Title: Saccharomyces cerevisiae CAT8 – Regulatory protein CAT8

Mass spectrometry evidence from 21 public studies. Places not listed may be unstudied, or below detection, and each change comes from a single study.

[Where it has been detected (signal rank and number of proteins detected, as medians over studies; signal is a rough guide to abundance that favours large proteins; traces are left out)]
  cultured cells  rank 1700 of 3900 (10 studies, middle half 1100 to 1800)
  meiotic cells  rank 1500 of 2600 (1 study)
  colonies  rank 1700 of 2500 (1 study)

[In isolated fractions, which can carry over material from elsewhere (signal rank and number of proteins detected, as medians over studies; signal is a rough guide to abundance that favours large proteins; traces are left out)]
  cultured cells, chromatin  rank 1200 of 4600 (1 study)

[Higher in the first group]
  whi2 deletion vs wild type, in Saccharomyces cerevisiae P1 strain colonies grown 4 days on GMA medium: 1.5x (n=3)
  psr1 psr2 double deletion vs wild type, in Saccharomyces cerevisiae P1 strain colonies grown 4 days on GMA medium: 1.6x (n=3)
  2 h glycerol at 37°C vs glucose, wild type, in Saccharomyces cerevisiae BY4741 cells: 12x (n=4)
  desiccated and rehydrated soluble fraction vs total lysate, in clarified lysate of Saccharomyces cerevisiae BY4742 cells from log-phase culture: 2.4x (n=3)
  ethanol vs glucose as carbon source, wild type, in Saccharomyces cerevisiae cells: quantified only in WT ethanol (n=4)
  oleate vs glucose as carbon source, in whole cells of Saccharomyces cerevisiae strain BY4741: 2.8x (n=4)
  glucose starvation in SC medium for 20 h vs exponential growth in glucose medium, in haploid Saccharomyces cerevisiae cells grown in SCD medium: 4.4x (n=4)
  prior heat shock vs no heat shock, 1 h glucose starvation, in haploid Saccharomyces cerevisiae cells grown in SCD medium: 1.8x (n=4)
  prior heat shock vs no heat shock, 20 h glucose starvation, in haploid Saccharomyces cerevisiae cells grown in SCD medium: 1.9x (n=4)

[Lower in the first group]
  nitrogen limitation (C/N 30) vs carbon limitation, in Saccharomyces cerevisiae chemostat cultures at dilution rate 0.2 per hour: 1.5x (n=2)
  nitrogen limitation (C/N 50) vs carbon limitation, in Saccharomyces cerevisiae chemostat cultures at dilution rate 0.2 per hour: 2.1x (n=2)
  Zeocin vs untreated, in arp8 deletion cells, in whole-cell extract of alpha-factor G1-arrested Saccharomyces cerevisiae cells: 1.4x (n=3)

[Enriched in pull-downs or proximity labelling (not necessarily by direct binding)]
  Pwp2-GFP pull-down vs GFP alone, both with empty vector, in GFP-Trap pull-downs from baker's yeast cells: 3.6x (n=4)
  Pwp2-GFP pull-down vs GFP alone, both with b2-DHFR clogger induced, in GFP-Trap pull-downs from baker's yeast cells: 2.3x (n=4)
  Utp18-GFP pull-down vs GFP alone, both with empty vector, in GFP-Trap pull-downs from baker's yeast cells: 2.2x (n=4)

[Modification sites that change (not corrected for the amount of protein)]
  S203 phosphorylation (P39113): nitrogen starvation vs exponential growth, wild type, in Saccharomyces cerevisiae wild-type cells grown in synthetic dextrose complete medium: 2.4x lower (n=6)